Title: Large ribosomal subunit protein uL23m (At4g39880) in Arabidopsis thaliana [AT4G39880]

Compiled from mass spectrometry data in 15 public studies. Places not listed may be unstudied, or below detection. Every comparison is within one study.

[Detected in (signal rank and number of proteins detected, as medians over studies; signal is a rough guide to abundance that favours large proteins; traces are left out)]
cultured cells | #1400 of 2800 (1 study)
root | #2700 of 7600 (3 studies, 2300 to 3100)
mature pollen | #1900 of 3700 (1 study)
whole plant | #2800 of 7700 (2 studies, 2200 to 3400)
seedling | #2600 of 5100 (2 studies, 1800 to 3300)
cell suspension culture | #2700 of 4800 (1 study)
seed | #4600 of 7800 (1 study)

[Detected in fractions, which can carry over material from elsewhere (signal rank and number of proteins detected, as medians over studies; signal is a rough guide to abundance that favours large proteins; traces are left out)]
seed, monosomes | #1400 of 6300 (1 study)

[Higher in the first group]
leaves of mature rosette of Arabidopsis thaliana | ciaf1-1 mutant vs wild type Col-0 | 1.4-fold (n=2)

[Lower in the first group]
seeds of Arabidopsis thaliana accession Cvi-0 vs seeds of Arabidopsis thaliana accession Col-0 | Cvi-0 vs Col-0, imbibed seeds, monosomal fraction | 7.4-fold (n=3)
whole Arabidopsis thaliana plants | var1-1 mutant vs wild type, under cold stress at 12 °C | 2.3-fold (n=3)
Arabidopsis thaliana plants | nitrogen starvation vs control with nitrogen, in atg5 knockout | 1.5-fold (n=4)
Arabidopsis thaliana plants | nitrogen starvation vs control with nitrogen, in atg7 knockout | 1.6-fold (n=4)

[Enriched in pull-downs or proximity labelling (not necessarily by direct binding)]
streptavidin pull-downs from 7-day-old Arabidopsis thaliana seedlings expressing TurboID-Venus-ROP6 vs streptavidin pull-downs from 7-day-old Arabidopsis thaliana seedlings expressing TurboID-YFP | TurboID-ROP6 pull-down vs TurboID-YFP alone, both IAA-treated | 2.4-fold (n=3)